== Solute carrier family 38 member 7 (SLC38A7), Gallus gallus ==

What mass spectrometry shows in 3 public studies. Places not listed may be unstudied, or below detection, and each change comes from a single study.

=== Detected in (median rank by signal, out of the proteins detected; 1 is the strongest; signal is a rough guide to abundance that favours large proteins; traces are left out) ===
- brain  rank 4300 of 6300 (1 study)

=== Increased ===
- chondrogenic micromass cultures from chicken embryonic limb bud chondroprogenitor cells | day 6 vs day 1 of chondrogenic culture | 1.9-fold (n=3)

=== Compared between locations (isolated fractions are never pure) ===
- Gallus gallus embryo cells | migrasomes (collagen) vs cell body | 2-fold higher (n=3)